Title: Lyxitol

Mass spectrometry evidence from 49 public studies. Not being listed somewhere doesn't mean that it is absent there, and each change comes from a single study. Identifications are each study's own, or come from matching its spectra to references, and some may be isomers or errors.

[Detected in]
- blood serum (Mus musculus); 6 studies
- blood plasma (Homo sapiens); 5 studies
- liver (Mus musculus); 5 studies
- leaf (Arabidopsis thaliana); 2 studies
- cerebrospinal fluid (Homo sapiens); 2 studies
- blood serum (Homo sapiens); 2 studies
- kidney (Mus musculus); 2 studies
- blood plasma (Mus musculus); 2 studies
- bone marrow-derived macrophages (Mus musculus); 2 studies
- seedling shoots (Arabidopsis thaliana); 1 study
- inflorescence (Arabidopsis thaliana); 1 study
- root (Arabidopsis thaliana); 1 study
- cultured cells (Auxenochlorella protothecoides); 1 study
- blood serum (Bos indicus); 1 study
- blood plasma (Bos taurus); 1 study
- uterine fluid (Bos taurus); 1 study
- duodenum (Canis lupus familiaris); 1 study
- ileum (Canis lupus familiaris); 1 study
- colon (Canis lupus familiaris); 1 study
- rectum (Canis lupus familiaris); 1 study
- whole body (Drosophila melanogaster); 1 study
- head (Drosophila melanogaster); 1 study
- cultured cells (Escherichia coli); 1 study
- feces (Felis catus); 1 study
- fruit (Fragaria x ananassa); 1 study
- PC-3 cells (Homo sapiens); 1 study
- K562 cells (Homo sapiens); 1 study
- breast milk (Homo sapiens); 1 study
- liver (Homo sapiens); 1 study
- urine (Homo sapiens); 1 study
- HEK293 cells (Homo sapiens); 1 study
- leaf (Lactuca sativa); 1 study
- fruit (Malus domestica); 1 study
- blood plasma (Mirounga angustirostris); 1 study
- lung (Mus musculus); 1 study
- blood serum (Mus musculus with Pseudomonas aeruginosa); 1 study
- cecal contents (Mus musculus with Clostridium sporogenes); 1 study
- feces (Mus musculus with Clostridium sporogenes); 1 study
- urine (Mus musculus); 1 study
- cecal contents (Mus musculus with Bacteroides thetaiotaomicron with Clostridium sporogenes with Escherichia coli); 1 study
- skeletal muscle (Mus musculus); 1 study
- brain (Mus musculus); 1 study
- heart (Mus musculus); 1 study
- leaf (Ocimum basilicum); 1 study
- duodenum (Rattus norvegicus); 1 study
- ileum (Rattus norvegicus); 1 study
- heart (Rattus norvegicus); 1 study
- liver (Rattus norvegicus); 1 study
- blood serum (Rattus norvegicus); 1 study
- esophageal epithelium (Rattus norvegicus); 1 study
- fruit (Solanum lycopersicum); 1 study
- feces (Sus scrofa); 1 study
- feces (Sus scrofa with Escherichia coli); 1 study
- wine (Vitis vinifera); 1 study
- feces (microbial community with Canis lupus familiaris); 1 study

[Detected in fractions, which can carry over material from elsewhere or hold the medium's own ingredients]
- cultured cells, culture medium (Escherichia coli); 1 study

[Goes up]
- feces of healthy adult domestic shorthair cats; clindamycin with synbiotic (days 26-28) vs baseline: 2.2x (n=8)

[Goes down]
- serum of 15-month-old male mice; 16 h fast vs fed, SIRT1 overexpression: 1.9x (n=7)
- serum of 15-month-old male mice; 16 h fast vs fed, SIRT6 overexpression: 1.6x (n=6)
- cecal contents of gnotobiotic Swiss Webster mice colonized with B. thetaiotaomicron, C. sporogenes and E. coli; wild-type C. difficile R20291 infection vs uninfected: 32x (n=4)
- cecal contents of gnotobiotic Swiss Webster mice colonized with B. thetaiotaomicron, C. sporogenes and E. coli; toxin-deficient C. difficile R20291 infection vs uninfected: 56x (n=4)
- human K562 cells; 1000 nM methotrexate (24 h) vs vehicle: 2.2x (n=10)